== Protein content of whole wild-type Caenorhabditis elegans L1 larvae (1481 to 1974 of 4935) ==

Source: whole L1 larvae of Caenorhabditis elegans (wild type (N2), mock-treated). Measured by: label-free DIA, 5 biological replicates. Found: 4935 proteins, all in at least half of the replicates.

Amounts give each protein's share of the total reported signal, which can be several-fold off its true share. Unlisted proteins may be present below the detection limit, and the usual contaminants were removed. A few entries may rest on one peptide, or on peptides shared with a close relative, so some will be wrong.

rank	gene_name	name	abundance (ppm)
1481	pkc-2	Protein kinase C	100
1482	tps-2	Alpha,alpha-trehalose-phosphate synthase [UDP-forming] 2	100
1483	Y51F10.7	MD-2-related lipid-recognition domain-containing protein	100
1484	F11C1.5	VWFA domain-containing protein	100
1485	F41D9.2	DOMON domain-containing protein	100
1486	F02E9.10	WD_REPEATS_REGION domain-containing protein	100
1487	C34C6.4	Glucose-methanol-choline oxidoreductase N-terminal domain-containing protein	100
1488	clec-65	C-type LECtin	100
1489	T25B9.1	Aminotransferase class I/classII large domain-containing protein	100
1490	ipla-1	Intracellular phospholipase A1	100
1491	Y38E10A.22	Armadillo-type protein	100
1492	Y95B8A.8	DZF domain-containing protein	100
1493	ZC204.12	MATH domain-containing protein	100
1494	R12C12.5	Charged multivesicular body protein 4b	100
1495	Y92H12BL.1	Threonylcarbamoyladenosine tRNA methylthiotransferase	100
1496	ric-4	Synaptosomal-associated protein	100
1497	M04F3.4	EF-hand domain-containing protein	100
1498	cyp-37a1	CYtochrome P450 family	100
1499	spp-23	SaPosin-like Protein family	100
1500	K07C11.7	UPF0046 protein K07C11.7	100
1501	lron-9	ELRR (Extracellular Leucine-Rich Repeat) ONly	100
1502	acs-1	Fatty Acid CoA Synthetase family	100
1503	rnp-6	Poly(U)-binding-splicing factor rnp-6	100
1504	T24A6.20	YitH/HolE acetyltransferase (GNAT) domain-containing protein	100
1505	Y54E10BR.4	RNA-binding protein NOB1	100
1506	pyk-2	Pyruvate kinase	100
1507	Y59A8B.8	Gamma-soluble NSF attachment protein	100
1508	Y73F8A.27	2Fe-2S ferredoxin-type domain-containing protein	100
1509	mdf-1	MAD (Yeast Mitosis arrest DeFicient) related	100
1510	tbc-17	TBC (Tre-2/Bub2/Cdc16) domain family	100
1511	Y43F8C.7	ER membrane protein complex subunit 10	100
1512	ragc-1	RAs-related GTP binding protein C homolog	100
1513	msh-6	MSH (MutS Homolog) family	100
1514	sfxn-2	Sideroflexin	100
1515	Y47G6A.18	Golgi phosphoprotein 3 homolog sauron	100
1516	C45E5.1	Glycerol-3-phosphate phosphatase	100
1517	tbc-14	TBC (Tre-2/Bub2/Cdc16) domain family	100
1518	mcm-2	DNA helicase	100
1519	anat-1	AANAT (Arylalkylamine N-AcetylTransferase) homolog	100
1520	pfkb-1.1	6-phosphofructo-2-kinase domain-containing protein	100
1521	F59E11.7	T20D4.11-like domain-containing protein	100
1522	cdr-4	CaDmium Responsive	100
1523	tag-147	BTB domain-containing protein	100
1524	D2092.4	Thioredoxin domain-containing protein	100
1525	R144.13	Coenzyme Q-binding protein COQ10 START domain-containing protein	100
1526	tnt-3	TropoNin T	100
1527	Y92H12A.5	tRNA (32-2'-O)-methyltransferase regulator THADA	100
1528	algn-7	Asparagine Linked Glycosylation (ALG) homolog, Nematode	100
1529	ttr-45	TransThyretin-Related family domain	100
1530	T24B8.5	ShKT domain-containing protein	100
1531	W01B11.6	Thioredoxin domain-containing protein	100
1532	H14E04.2	Winged helix-turn-helix domain-containing protein	100
1533	JC8.2	WD_REPEATS_REGION domain-containing protein	100
1534	nhr-49	Nuclear hormone receptor family member nhr-49	100
1535	R151.8A	R151.8A protein	100
1536	snf-11	Transporter	100
1537	nlp-47	Neuropeptide-Like Protein	100
1538	C50F4.1	CHK kinase-like domain-containing protein	100
1539	R186.7	Pinin/SDK/MemA protein domain-containing protein	100
1540	Y54H5A.2	Protein HGH1 homolog	100
1541	M05D6.6	TAil-Anchored Protein	100
1542	vps-2	Related to yeast Vacuolar Protein Sorting factor	100
1543	F58B3.4	NUC153 domain-containing protein	99
1544	him-17	High Incidence of Males (Increased X chromosome loss)	99
1545	nhl-2	NHL (Ring finger b-box coiled coil) domain containing	99
1546	elo-2	Long chain fatty acid elongase 2	99
1547	tli-1	ToLlIp homolog	99
1548	ntl-3	NOT-Like (Yeast CCR4/NOT complex component)	99
1549	gut-2	U6 snRNA-associated Sm-like protein LSm2	99
1550	Y48G1C.9	Sm domain-containing protein	99
1551	dic-1	DICE1 (Deleted In Cancer) homolog	99
1552	K07A1.10	Large ribosomal subunit protein mL64	98
1553	ptr-23	PaTched Related family	98
1554	clec-72	C-type LECtin	98
1555	grld-1	Glutamate Receptor Level Decreased	98
1556	evl-14	Cnd1 domain-containing protein	98
1557	K10C3.4	Transmembrane protein 98	98
1558	Y37E11AL.6	GPS domain-containing protein	98
1559	C01B10.8	Methyltransferase domain-containing protein	98
1560	Y54G2A.12	WD_REPEATS_REGION domain-containing protein	98
1561	T13C2.6	EGF-like domain-containing protein	98
1562	mrpl-4	Mitochondrial Ribosomal Protein, Large	98
1563	acox-1.6	Acyl-coenzyme A oxidase	98
1564	C36E6.1	K Homology domain-containing protein	98
1565	feh-1	Protein Fe65 homolog	98
1566	ZK1248.11	E3 SUMO-protein ligase NSE2	98
1567	lpr-6	LiPocalin-Related protein	98
1568	M57.2	Geranylgeranyl transferase type-2 subunit alpha	98
1569	C27A7.5	asparaginase	97
1570	Y49E10.16	Fungal lipase-type domain-containing protein	97
1571	apg-1	AdaPtin, Gamma chain (Clathrin associated complex)	97
1572	F53H1.1	RNA helicase	97
1573	icln-1	ICLN (ICLn) ion channel homolog	97
1574	unc-101	AP-1 complex subunit mu-1-I	97
1575	K10D3.4	BPTI/Kunitz inhibitor domain-containing protein	97
1576	Y106G6H.1	Saposin B-type domain-containing protein	97
1577	W04B5.3	Galectin	97
1578	aap-1	Phosphoinositide 3-kinase adapter subunit	97
1579	Y41C4A.9	Digestive organ expansion factor homolog	97
1580	Y65B4BL.1	Domain of unknown function DB domain-containing protein	97
1581	ath-1	Acyl protein THioesterase family	96
1582	F09E10.7	DUF4440 domain-containing protein	96
1583	tag-273	LIM zinc-binding domain-containing protein	96
1584	mrpl-9	Mitochondrial Ribosomal Protein, Large	96
1585	R09F10.1	Papain family cysteine protease	96
1586	sptl-1	Serine palmitoyltransferase 1	96
1587	natc-1	N-alpha-AcetylTransferase C complex subunit	96
1588	hat-1	Histone AcetylTransferase	96
1589	msi-1	RNA-binding protein Musashi homolog 1	96
1590	C05C8.7	mannose-6-phosphate isomerase	96
1591	C03H5.3	SRF-dependent transcription regulation-associated protein	96
1592	F08F3.4	L-threonine 3-dehydrogenase, mitochondrial	96
1593	R193.2	VWFA domain-containing protein	96
1594	R119.3	DeHydrogenases, Short chain	96
1595	C27F2.4	Methyltransferase BUD23	96
1596	timm-23	Translocase, Inner Mitochondrial Membrane	96
1597	atic-1	5-Aminoimidazole-4-carboxamide ribonucleotide formylTransferase/IMP Cyclohydrolase homolog	96
1598	arf-6	ADP-Ribosylation Factor related	96
1599	K11G9.2	Carboxylic ester hydrolase	95
1600	C09G9.1	GtrA-like protein domain-containing protein	95
1601	Y105C5A.13	SMP domain-containing protein	95
1602	C46F11.4	RNA helicase	95
1603	ras-2	GTP binding protein	95
1604	Y49F6B.2	Fcf2 pre-rRNA processing C-terminal domain-containing protein	95
1605	tom-1	TOM-1 isoform E	95
1606	Y62E10A.13	Phosphoserine phosphatase	95
1607	pgp-1	Multidrug resistance protein pgp-1	95
1608	tir-1	NAD(+) hydrolase tir-1	95
1609	rde-4	RNA interference promoting factor	95
1610	swd-2.2	Set1 WD40 repeat protein homolog	95
1611	tag-343	RNA polymerase II-associated factor 1 homolog	95
1612	C29F5.1	START domain-containing protein	94
1613	fust-1	FUS/TLS RNA binding protein homolog	94
1614	Y97E10AR.6	BSD domain-containing protein	94
1615	mlt-8	Uncharacterized protein	94
1616	dut-1	DeoxyUTPase	94
1617	Y38F2AR.12	Hydantoinase B/oxoprolinase domain-containing protein	94
1618	fis-2	FIS1-related protein fis-2	94
1619	3E324	WD repeat-containing protein 55	94
1620	agef-1	Arf-1 Guanine nucleotide Exchange Factor homolog	94
1621	praf-3	PRA1 family protein	94
1622	swsn-7	SWI/SNF chromatin remodeling complex subunit swsn-7	94
1623	mrp-2	ABC-type glutathione-S-conjugate transporter	94
1624	cogc-3	Conserved Oligomeric Golgi (COG) Component	94
1625	F33H2.6	Regulator of microtubule dynamics protein 1	94
1626	ugt-46	Putative UDP-glucuronosyltransferase ugt-46	94
1627	F36A2.9	Lipase_GDSL domain-containing protein	94
1628	hda-3	Histone deacetylase	94
1629	Y45F10D.4	NIF system FeS cluster assembly NifU N-terminal domain-containing protein	94
1630	C17G10.1	uS12 prolyl 3-hydroxylase	93
1631	exos-7	EXOSome (Multiexonuclease complex) component	93
1632	Y48G10A.3	Protein NDRG3	93
1633	mrpl-13	Mitochondrial Ribosomal Protein, Large	93
1634	C29H12.2	Sugar phosphate transporter domain-containing protein	93
1635	C01B4.6	Aldose 1-epimerase	93
1636	D2030.3	Fanconi anemia group I protein	93
1637	clec-84	C-type LECtin	93
1638	F54C8.7	Uncharacterized protein F54C8.7	93
1639	nxt-1	NTF2-related export protein	93
1640	Y54G11A.17	L51_S25_CI-B8 domain-containing protein	92
1641	K01D12.6	MItoGuArdin homolog	92
1642	coq-1	COenzyme Q (Ubiquinone) biosynthesis	92
1643	C29F3.7	CUB-like domain-containing protein	92
1644	F17A9.5	NADH:flavin oxidoreductase/NADH oxidase N-terminal domain-containing protein	92
1645	prx-3	PeRoXisome assembly factor	92
1646	endu-2	ENDonuclease, poly(U) specific	92
1647	lron-3	ELRR (Extracellular Leucine-Rich Repeat) ONly	92
1648	ceh-38	Homeobox protein ceh-38	92
1649	pes-4	Patterned Expression Site	92
1650	C36B7.6	Cleft lip and palate transmembrane protein 1 homolog	92
1651	T10F2.2	Mitochondrial ornithine transporter 1	92
1652	prp-4	Yeast PRP (Splicing factor) related	91
1653	aps-1	AdaPtin, Small chain (Clathrin associated complex)	91
1654	btf-1	BTAF (TBP-associated factor) homolog	91
1655	thoc-1	THO Complex (Transcription factor/nuclear export) subunit	91
1656	frm-4	FERM domain (Protein4.1-ezrin-radixin-moesin) family	91
1657	ctg-2	CRAL/TRIO and GOLD domain containing	91
1658	ttr-7	TransThyretin-Related family domain	91
1659	dylt-1	DYnein Light chain (Tctex type)	91
1660	B0379.1	Uncharacterized protein	91
1661	acdh-13	Acyl CoA DeHydrogenase	91
1662	ikb-1	I Kappa B homolog	90
1663	trip-4	ASC-1	90
1664	T04A11.1	Phenazine biosynthesis-like domain-containing protein	90
1665	F45H11.5	CHCH domain-containing protein	90
1666	mop-25.1	MO25 (MOuse embryo scaffolding Protein) homolog	90
1667	F57B10.5	GOLD domain-containing protein	90
1668	F10B5.8	Integrator complex subunit 11	90
1669	C49C8.5	Fibrinogen C-terminal domain-containing protein	90
1670	nucb-1	NUCleoBindin homolog	90
1671	sbt-1	Seven B Two (Mammalian 7BT prohormone convertase chaperone) homolog	90
1672	C39H7.4	MARVEL domain-containing protein	89
1673	ash-2	ASH histone methyltransferase complex subunit (Drosophila absent, small or homeotic discs)	89
1674	Y43F8C.6	Chromatin complexes subunit BAP18	89
1675	R12C12.9	Lysosomal cobalamin transporter	89
1676	kcc-2	K+/Cl-Cotransporter	89
1677	prg-1	Piwi-like protein	89
1678	fars-2	Phenylalanyl Amino-acyl tRNA Synthetase	89
1679	CELE_Y62E10A.23	Mediator complex subunit 9	89
1680	eif-2bbeta	Eukaryotic Initiation Factor	89
1681	Y55B1AR.2	Flocculation protein FLO11	89
1682	tin-9.2	Mitochondrial import inner membrane translocase subunit Tim10B	89
1683	dnc-3	DyNactin Complex component	89
1684	T04G9.4	L-aminoadipate-semialdehyde dehydrogenase-phosphopantetheinyl transferase	89
1685	eif-2d	Eukaryotic Initiation Factor	89
1686	pgp-6	P-GlycoProtein related	89
1687	grsp-2	Glycine Rich Secreted Protein	88
1688	exo-3	DNA-(apurinic or apyrimidinic site) lyase	88
1689	B0491.7	Diphthine synthase	88
1690	rbm-28	RNA Binding Motif protein homolog	88
1691	set-27	SET (Trithorax/polycomb) domain containing	88
1692	madd-3	Probable dual specificity protein kinase madd-3	88
1693	F46F11.10	RNA (guanine-9-)-methyltransferase domain-containing protein 1	88
1694	gst-19	Glutathione S-Transferase	88
1695	sac-1	SAC1 PIP phosphatase (Yeast Suppressor of ACtin) homolog	88
1696	ebp-2	Microtubule End Binding Protein	88
1697	snx-6	Sorting NeXin	88
1698	F09E5.7	PI31_Prot_N domain-containing protein	88
1699	F56D5.6	FK506-binding protein 5-like	88
1700	ugt-26	UDP-glucuronosyltransferase	88
1701	Y48C3A.14	DNA topoisomerase	88
1702	M04B2.4	FAD-dependent oxidoreductase domain-containing protein 1	87
1703	ntl-9	NOT-Like (Yeast CCR4/NOT complex component)	87
1704	rnp-7	RNP (RRM RNA binding domain) containing	87
1705	T07D3.9	HotDog ACOT-type domain-containing protein	87
1706	trxr-1	Thioredoxin reductase 1	87
1707	mrpl-22	Mitochondrial Ribosomal Protein, Large	87
1708	dct-17	DAF-16/FOXO Controlled, germline Tumor affecting	87
1709	Y65B4A.8	Cytidyltransferase-like domain-containing protein	87
1710	ugt-49	UDP-glucuronosyltransferase	87
1711	wip-1	Wiskott-Aldrich syndrome protein (WASP)-Interacting Protein and gene assignment	87
1712	xpo-3	EXPOrtin (Nuclear export receptor)	87
1713	W08E3.2	Protein CASC3	87
1714	tsg-101	Tumor Susceptibility Gene homolog	87
1715	gck-4	Germinal Center Kinase family	87
1716	ZK546.2	Disease resistance R13L4/SHOC-2-like LRR domain-containing protein	87
1717	Y71G12B.6	NAD(P)-binding domain-containing protein	86
1718	taf-5	Transcription initiation factor TFIID subunit 5	86
1719	Y39B6A.36	General transcription factor IIF subunit 2	86
1720	ZK899.2	Acyltransferase 3 domain-containing protein	86
1721	rfc-2	RFC (DNA replication factor) family	86
1722	Y48A6B.7	CMP/dCMP-type deaminase domain-containing protein	86
1723	pap-1	Poly-A Polymerase	86
1724	hpl-2	Chromobox protein homolog hpl-2	86
1725	Y43F8B.2	GSKIP domain-containing protein	86
1726	F18C12.3	Serum response factor-binding protein 1	86
1727	F21D5.3	Multicopper oxidase	85
1728	ttr-21	TransThyretin-Related family domain	85
1729	D2030.2	ATP-dependent Clp protease ATP-binding subunit clpX-like, mitochondrial	85
1730	mec-5	MEC-5	85
1731	ZK856.7	Secreted protein	85
1732	Y41D4B.11	DUF1014-domain-containing protein	85
1733	D2063.1	alcohol dehydrogenase	85
1734	ttr-27	TransThyretin-Related family domain	85
1735	C50F2.4	DUF281 domain-containing protein	85
1736	jph-1	JunctoPHilin	85
1737	F49C12.9	UBA domain-containing protein	84
1738	mrps-11	Mitochondrial Ribosomal Protein, Small	84
1739	dhs-1	DeHydrogenases, Short chain	84
1740	Y17G7B.12	RNA exonuclease 4	84
1741	gcp-2.1	Glutamate carboxypeptidase 2 homolog	84
1742	gpa-17	G Protein, Alpha subunit	84
1743	Y48B6A.13	Diphosphomevalonate decarboxylase	84
1744	flad-1	FLavin Adenine Dinucleotide synthetase	84
1745	D1054.8	DeHydrogenases, Short chain	84
1746	F13E9.11	Transmembrane protein	84
1747	H43I07.3	dolichyl-phosphate beta-glucosyltransferase	84
1748	mrpl-37	Mitochondrial Ribosomal Protein, Large	84
1749	T11G6.8	Pre-mRNA-splicing factor RBM22	84
1750	C01F1.1	Transcription initiation factor IIF subunit alpha	84
1751	golg-4	GOLGi associated coiled-coil protein homolog	84
1752	ZK1098.11	Protein NATD1	84
1753	M142.5	AD domain-containing protein	84
1754	sipa-1	SIPA (Vertebrate Signal-Induced Proliferation-Associated) homolog	84
1755	suf-1	SUppressor-of-Forked (Drosophila) homolog	84
1756	gpx-5	Glutathione peroxidase	83
1757	ckc-1	Choline Kinase C	83
1758	mec-8	Mec-8 protein	83
1759	gly-7	Probable N-acetylgalactosaminyltransferase 7	83
1760	nuo-3	NADH Ubiquinone Oxidoreductase	83
1761	ula-1	NEDD8-activating enzyme E1 regulatory subunit	83
1762	C16A3.6	Protein MAK16 homolog	83
1763	T13C2.3	Clip domain-containing protein	83
1764	M01B12.4	Ensconsin	83
1765	Y48G1A.4	Nucleolar protein 14	83
1766	cku-70	Caenorhabditis KU	83
1767	H35B03.1	START domain-containing protein	83
1768	B0035.3	Macro domain-containing protein	83
1769	K02C4.3	Uncharacterized protein	83
1770	E04F6.4	PLD phosphodiesterase domain-containing protein	83
1771	dhs-14	DeHydrogenases, Short chain	83
1772	H06I04.3	Putative rRNA methyltransferase	83
1773	pnc-1	Pyrazinamidase and NiCotinamidase	83
1774	unc-62	Homeobox protein unc-62	83
1775	M05D6.2	T-complex protein 11-like protein 1	83
1776	ego-2	Enhancer of Glp-One (Glp-1)	82
1777	grd-5	GRounDhog (Hedgehog-like family)	82
1778	F55F8.2	ATP-dependent RNA helicase	82
1779	VM106R.1	BTB domain-containing protein	82
1780	C08E8.4	NADAR domain-containing protein	82
1781	rsf-1	Ras association domain-containing protein 1 homolog	82
1782	pqn-73	Prion-like-(Q/N-rich)-domain-bearing protein	82
1783	C01A2.4	Charged multivesicular body protein 2b	82
1784	Y104H12D.3	sphinganine-1-phosphate aldolase	82
1785	R10H10.6	riboflavin kinase	82
1786	Y47D9A.1	Nucleotidyl transferase domain-containing protein	82
1787	Y37D8A.16	MARVEL domain-containing protein	82
1788	ham-3	SWI/SNF chromatin-remodeling accessory subunit 1	82
1789	Y48G1C.8	OTU domain-containing protein	82
1790	atg-3	Autophagy-related protein 3	82
1791	rsr-2	SRRM2 protein homolog rsr-2	82
1792	edc-3	Yeast Enhancer of DeCapping homolog	82
1793	F25E2.3	Acyl-CoA thioesterase II	82
1794	mrpl-53	Mitochondrial Ribosomal Protein, Large	82
1795	vps-22	Vacuolar-sorting protein SNF8	82
1796	esyt-2	Extended SYnapTotagmin homolog	82
1797	T18D3.1	WD repeat-containing protein 89	81
1798	prp-3	Yeast PRP (Splicing factor) related	81
1799	rab-8	RAB family	81
1800	ZK430.7	DDB1- and CUL4-associated factor 13	81
1801	ras-1	GTP binding protein	81
1802	mlst-8	Mtor (MTOR) associated protein, LST8 homolog	81
1803	Y45G5AL.1	Late endosomal/lysosomal adaptor and MAPK and MTOR activator 1	81
1804	K05C4.5	WD_REPEATS_REGION domain-containing protein	81
1805	pptr-2	Protein Phosphatase 2A (Two A) Regulatory subunit	81
1806	nrd-1	NRD (Yeast Nuclear pre-mRNA Down-regulation) homolog	81
1807	Y34B4A.9	DUF19 domain-containing protein	81
1808	eif-2bepsilon	Eukaryotic Initiation Factor	81
1809	F10E7.6	Uncharacterized protein	81
1810	magu-3	MAGUK family	81
1811	hlh-30	Helix-loop-helix protein 30	81
1812	T04A8.6	RRM domain-containing protein	81
1813	F32A5.8	DeHydrogenases, Short chain	81
1814	prp-31	Yeast PRP (Splicing factor) related	81
1815	K08D8.6	CUB-like domain-containing protein	81
1816	apm-1	AdaPtin, Mu/medium chain (Clathrin associated complex)	81
1817	chd-7	Chromodomain and Helicase Domain protein	81
1818	F53C3.13	Phosphatidic acid phosphatase type 2/haloperoxidase domain-containing protein	81
1819	bet-2	BET (Two bromodomains) family protein	81
1820	T01D3.6	IgGFc-binding protein-like	81
1821	drr-1	Dietary Restriction Response (WT but not eat-2 lifespan increased)	81
1822	clec-51	C-type LECtin	81
1823	egl-8	1-phosphatidylinositol 4,5-bisphosphate phosphodiesterase beta egl-8	81
1824	sqrd-1	Sulfide Quinone oxidoReDuctase	80
1825	T21B6.3	Apple domain-containing protein	80
1826	T01C8.2	PHB domain-containing protein	80
1827	pqn-39	Prion-like-(Q/N-rich)-domain-bearing protein	80
1828	zhit-3	Zinc finger, HIT-type	80
1829	C44B7.2	RRM domain-containing protein	80
1830	M01E11.2	Beta-catenin-like protein 1 N-terminal domain-containing protein	80
1831	prx-14	PeRoXisome assembly factor	80
1832	soc-2	Leucine-rich repeat protein soc-2	80
1833	T05H10.1	Ubiquitin carboxyl-terminal hydrolase	80
1834	B0001.4	Probable uridine-cytidine kinase	80
1835	F57C2.5	Strictosidine synthase conserved region domain-containing protein	80
1836	agr-1	AGRin (Synaptic protein) homolog	80
1837	C05C8.2	KRR1 small subunit processome component	80
1838	T01B7.5	Sas10 C-terminal domain-containing protein	80
1839	ddl-3	Daf-16-Dependent Longevity (WT but not daf-16 lifespan increased)	80
1840	mrpl-38	Mitochondrial Ribosomal Protein, Large	80
1841	mec-12	Tubulin alpha-3 chain	80
1842	F14B8.5	Prion-like-(Q/N-rich)-domain-bearing protein	79
1843	Y73C8B.3	AB hydrolase-1 domain-containing protein	79
1844	mrpl-40	Mitochondrial Ribosomal Protein, Large	79
1845	ubc-6	UBiquitin Conjugating enzyme	79
1846	ntl-2	NOT-Like (Yeast CCR4/NOT complex component)	79
1847	imb-2	IMportin Beta family	79
1848	teg-1	Tumorous Enhancer of Glp-1(Gf)	79
1849	C15H9.4	Transmembrane and coiled-coil domains protein 2	79
1850	zoo-1	ZO-1 (Zonula Occludens tight junctional protein) Ortholog	79
1851	C11D2.4	Queuosine 5'-phosphate N-glycosylase/hydrolase	79
1852	F01F1.2	COX assembly mitochondrial protein	79
1853	ZC374.2	Fibronectin type-III domain-containing protein	79
1854	F01D5.1	ShKT domain-containing protein	79
1855	F55C10.5	Protein phosphatase 1 regulatory subunit 14B	79
1856	lect-2	Leukocyte cell-derived chemotaxin-2 homolog	79
1857	pps-1	Bifunctional 3'-phosphoadenosine 5'-phosphosulfate synthase pps-1	79
1858	pgp-2	P-GlycoProtein related	79
1859	F37C4.6	Pyridine nucleotide-disulfide oxidoreductase domain-containing protein 2	79
1860	dhs-23	DeHydrogenases, Short chain	79
1861	Y39E4B.10	Uncharacterized protein	79
1862	F07A11.4	Ubiquitin carboxyl-terminal hydrolase	79
1863	ZK265.7	NAM-associated domain-containing protein	79
1864	Y73B6BL.27	CS domain-containing protein	79
1865	phf-10	PHd Finger family	78
1866	K01A11.2	protein-histidine N-methyltransferase	78
1867	T10F2.5	Trafficking protein particle complex subunit 2-like protein	78
1868	exos-1	Exosome complex component CSL4 homolog	78
1869	spp-13	SaPosin-like Protein family	78
1870	R11H6.5	DZF domain-containing protein	78
1871	spk-1	Serine/threonine-protein kinase spk-1	78
1872	etr-1	ELAV-Type RNA binding-protein family	78
1873	Y38C1AA.12	INTaKe	78
1874	tag-10	DPPIV_N domain-containing protein	78
1875	tag-96	Galactokinase	78
1876	T20D3.6	HIG1 domain-containing protein	78
1877	R04B5.5	Sorbitol dehydrogenase	78
1878	aakb-2	AMP-Activated Kinase Beta subunit	78
1879	M05D6.5	HIG1 domain-containing protein	78
1880	lsy-2	Zinc finger protein lsy-2	78
1881	adr-1	A-to-I RNA editing regulator adr-1	77
1882	acox-1.2/acox-1.1	Acyl-coenzyme A oxidase acox-1.2	77
1883	ttc-37	TeTratriCopeptide repeat domain protein related	77
1884	Y53C12A.10	tRNA-uridine aminocarboxypropyltransferase 1	77
1885	F40G9.17	26S proteasome non-ATPase regulatory subunit 10	77
1886	ulp-2	Ubiquitin-like protease 2	77
1887	aagr-4	Acid Alpha Glucosidase Relate	77
1888	pmp-2	Peroxisomal Membrane Protein related	77
1889	C09F9.2	EGF-like domain-containing protein	77
1890	efl-1	E2F-like (Mammalian transcription factor)	77
1891	ZC21.3	Prion-like-(Q/N-rich)-domain-bearing protein	77
1892	trpp-4	TRansport Protein Particle	77
1893	F58A6.1	Delta(3,5)-Delta(2,4)-dienoyl-CoA isomerase, mitochondrial	77
1894	F27C1.2	Copper transport protein	77
1895	ben-1	Tubulin beta chain	77
1896	clec-17	C-type LECtin	76
1897	dli-1	Dynein Light Intermediate chain	76
1898	lin-45	Raf homolog serine/threonine-protein kinase	76
1899	dod-17	Downstream Of DAF-16 (Regulated by DAF-16)	76
1900	C06H2.2	Phosphatidylcholine transfer protein	76
1901	rhr-1	RH (Rhesus) antigen Related	76
1902	ppfr-2	Protein Phosphatase Four Regulatory subunit	76
1903	kgb-1	GLH-binding kinase 1	76
1904	C16A11.2	CCDC93 N-terminal domain-containing protein	76
1905	F15B9.10	TPM domain-containing protein	76
1906	drd-5	Dietary restriction down regulated	76
1907	Y73E7A.2	Protein BFR2	76
1908	F28C6.8	Phosphatidylglycerophosphatase and protein-tyrosine phosphatase 1	76
1909	F31D4.2	Sugar phosphate phosphatase	76
1910	C53D6.7	Galectin	76
1911	rpc-2	DNA-directed RNA polymerase subunit beta	76
1912	acl-2	Putative 1-acyl-sn-glycerol-3-phosphate acyltransferase acl-2	76
1913	vab-19	ANK_REP_REGION domain-containing protein	76
1914	ehbp-1	EH (Eps-15-homology) domain Binding Protein family	76
1915	exos-4.2	EXOSome (Multiexonuclease complex) component	76
1916	C44E4.5	NudC domain-containing protein 1	75
1917	Y69A2AR.22	SCP domain-containing protein	75
1918	mtq-2	MethylTransferase modifying glutamine (Q)	75
1919	Y53F4B.18	Amidase domain-containing protein	75
1920	Y39B6A.3	Iron-sulfur cluster assembly 1 homolog, mitochondrial	75
1921	F12F6.1	BEN domain-containing protein	75
1922	C18D11.3	Fcf2 domain-containing protein	75
1923	clec-56	C-type LECtin	75
1924	smg-6	Suppressor with Morphological effect on Genitalia	75
1925	R10E11.5	Uncharacterized protein R10E11.5	75
1926	C18E9.2	Translocation protein SEC62	75
1927	M05B5.4	PhosphoLipase A2 Group	75
1928	Y39A1A.3	Sjogren's syndrome/scleroderma autoantigen 1 (Autoantigen p27)	75
1929	T19D12.1	VWFA domain-containing protein	75
1930	dyrb-1	Dynein light chain roadblock	75
1931	Y45F10B.13	Chitin-binding type-2 domain-containing protein	75
1932	gana-1	GAlactosidase/N-Acetylgalactosaminidase	75
1933	unc-132	NadR/Ttd14 AAA domain-containing protein	75
1934	zipt-9	Zrt (ZRT), Irt-(IRT-) like Protein Transporter	75
1935	syd-9	Zinc finger protein syd-9	75
1936	C27B7.2	Phospholipid scramblase	75
1937	sly-1	SLY1 homolog	74
1938	D1025.1	ERCC4 domain-containing protein	74
1939	ZK470.2	Uncharacterized protein	74
1940	Y41D4A.5	Protein-tyrosine-phosphatase	74
1941	Y54G2A.45	Fungal lipase-type domain-containing protein	74
1942	skih-2	SKI (Yeast SuperKIller) Helicase homolog	74
1943	cua-1	CU (Copper) ATPase	74
1944	F41G3.6	DUF2013 domain-containing protein	74
1945	ZK792.5	Nucleolar protein 9	74
1946	phat-4	PHAryngeal gland Toxin-related	74
1947	Y41D4A.4	Transmembrane 9 superfamily member	74
1948	H35B03.2	Uncharacterized protein	74
1949	cdf-2	Cation Diffusion Facilitator family	74
1950	F25B5.3	Putative cytosolic 5'-nucleotidase 3	74
1951	C16C2.4	BSD domain-containing protein	74
1952	ZK228.3	YitH/HolE acetyltransferase (GNAT) domain-containing protein	74
1953	drh-3	Dicer Related Helicase	74
1954	air-1	Aurora/Ipl1 Related kinase	74
1955	C50F4.16	Uridine diphosphate glucose pyrophosphatase NUDT14	73
1956	T28A11.2	T20D4.11-like domain-containing protein	73
1957	add-2	Adducin-related protein 2	73
1958	cpt-3	Carnitine Palmitoyl Transferase	73
1959	hda-10	Histone deacetylase	73
1960	C05C8.1	ATP synthase subunit s, mitochondrial	73
1961	K07F5.14	NUC153 domain-containing protein	73
1962	unc-23	BAG domain-containing protein	73
1963	E04F6.8	Cuticle protein	73
1964	B0041.8	Plus3 domain-containing protein	73
1965	B0024.10	TUG ubiquitin-like domain-containing protein	73
1966	F41B4.1	ZM domain-containing protein	73
1967	lips-10	LIPaSe related	73
1968	mrps-21	Mitochondrial Ribosomal Protein, Small	73
1969	C05D2.8	DUF3598 domain-containing protein	73
1970	fbl-1	Fibulin-1	73
1971	skr-3	Skp1-related protein	73
1972	hsb-1	Heat Shock factor Binding protein	73
1973	coh-1	COHesin family	73
1974	zmp-4	Zinc MetalloProtease	73